## YHR112C, Uncharacterized trans-sulfuration enzyme YHR112C in Saccharomyces cerevisiae [P38716]

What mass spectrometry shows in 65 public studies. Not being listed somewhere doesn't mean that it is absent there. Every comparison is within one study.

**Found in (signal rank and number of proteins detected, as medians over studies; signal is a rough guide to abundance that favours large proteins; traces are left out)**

cultured cells | no. 1300 of 3300 (62 studies, middle half 940 to 1700)

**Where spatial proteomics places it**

cytosol | yeast cells

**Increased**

tunicamycin (4 h) vs untreated, in wild-type Saccharomyces cerevisiae cells grown in SCD medium: 3.7× (n=4)
rpn4 deletion vs wild type, both untreated, in wild-type Saccharomyces cerevisiae cells grown in SCD medium: 1.7× (n=4)
tunicamycin (4 h) vs untreated, in rpn4 deletion cells, in wild-type Saccharomyces cerevisiae cells grown in SCD medium: 2.2× (n=4)
42 °C for 60 min vs 25 °C, Hsf1-depleted Msn2/4-deleted cells, in Saccharomyces cerevisiae cells: quantified only in Mutant pellet 42C (n=3)
37 °C for 60 min vs 25 °C, Hsf1-depleted Msn2/4-deleted cells, in Saccharomyces cerevisiae cells: quantified only in Mutant pellet 37C (n=3)
Hsf1 depletion with Msn2/Msn4 deletion vs wild type, at 37 °C for 60 min, in Saccharomyces cerevisiae cells: 21× (n=3)
Hsf1 depletion with Msn2/Msn4 deletion vs control strain, at 37 °C for 30 min, in Saccharomyces cerevisiae anchor-away strain cells: 11× (n=3)
desiccated and rehydrated soluble fraction vs total lysate, in clarified lysate of Saccharomyces cerevisiae BY4742 cells from log-phase culture: 2.1× (n=3)
8 mM DTT (2 h) vs untreated, in whole-cell homogenate of Saccharomyces cerevisiae (strain SSY122) cells grown in SCD medium: 2× (n=3)
2 ug/ml tunicamycin (3 h) vs untreated, in whole-cell homogenate of Saccharomyces cerevisiae (strain SSY122) cells grown in SCD medium: 2.7× (n=3)
prior heat shock vs no heat shock, 1 h glucose starvation, in haploid Saccharomyces cerevisiae cells grown in SCD medium: 2.8× (n=4)
prior heat shock vs no heat shock, 1 h glucose starvation with antimycin A, in haploid Saccharomyces cerevisiae cells grown in SCD medium: 2× (n=4)
Sam37 S194E,S199E,T201E phosphomimetic mutant vs wild type, both at 37 °C, in mitochondria isolated from Saccharomyces cerevisiae YPH499 cells: 1.7× (n=4)
37 °C vs 23 °C in wild type, in mitochondria isolated from Saccharomyces cerevisiae YPH499 cells: quantified only in WT 37 °C (n=4)

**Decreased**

oleate vs glucose as carbon source, in whole cells of Saccharomyces cerevisiae strain BY4741: 3.2× (n=4)